== Gallus gallus SLC25A22 Uncharacterized protein ==

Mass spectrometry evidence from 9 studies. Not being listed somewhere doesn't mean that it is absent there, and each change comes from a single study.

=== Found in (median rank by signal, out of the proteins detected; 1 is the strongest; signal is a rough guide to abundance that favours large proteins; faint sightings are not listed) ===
  brain  no. 640 of 6300 (1 study)
  liver  no. 740 of 5300 (1 study)
  midbrain  no. 1100 of 5800 (1 study)
  chondrogenic micromass culture  no. 1300 of 5900 (1 study)
  DT40 cells  no. 1400 of 5100 (2 studies, 1200 to 1600)
  embryonic fibroblasts  no. 1300 of 2300 (1 study)
  bursa of Fabricius (Gallus gallus with Reticuloendotheliosis virus)  no. 2300 of 5600 (1 study)

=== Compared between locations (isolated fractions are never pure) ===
  Gallus gallus embryo cells; migrasomes (trypsin) vs cell body: 1.8-fold higher (n=2)